Escherichia coli UPF0053 inner membrane protein YfjD (yfjD)

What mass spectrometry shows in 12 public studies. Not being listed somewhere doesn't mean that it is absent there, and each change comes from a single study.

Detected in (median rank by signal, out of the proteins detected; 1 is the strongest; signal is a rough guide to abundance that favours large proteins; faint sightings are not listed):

  cultured cells	rank 1400 of 2300 (9 studies, middle half 1300 to 1600)
  biofilm	rank 1800 of 2500 (1 study)
  cultured cells (Escherichia coli with Escherichia virus T7)	rank 1900 of 2700 (1 study)

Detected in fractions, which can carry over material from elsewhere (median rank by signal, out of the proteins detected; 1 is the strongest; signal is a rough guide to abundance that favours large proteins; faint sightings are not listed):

  cultured cells, membrane vesicles, gradient fraction 4	rank 370 of 2000 (1 study)
  cultured cells, membrane vesicles, gradient fraction 3	rank 360 of 1600 (1 study)
  cultured cells, membrane vesicles, gradient fraction 5	rank 430 of 2000 (1 study)
  cultured cells, membrane vesicles, gradient fraction 6	rank 550 of 2000 (1 study)

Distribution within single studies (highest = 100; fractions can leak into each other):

  fractions of cultured cells: membrane vesicles, gradient fraction 4 100, membrane vesicles, gradient fraction 3 89, membrane vesicles, gradient fraction 5 79, membrane vesicles, gradient fraction 2 66, down to membrane vesicles, gradient fraction 8 32

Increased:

  nitroxoline-resistant mutant M10 vs wild type — Escherichia coli ATCC 25922 grown to early stationary phase in Mueller-Hinton broth — 2.1-fold (n=4)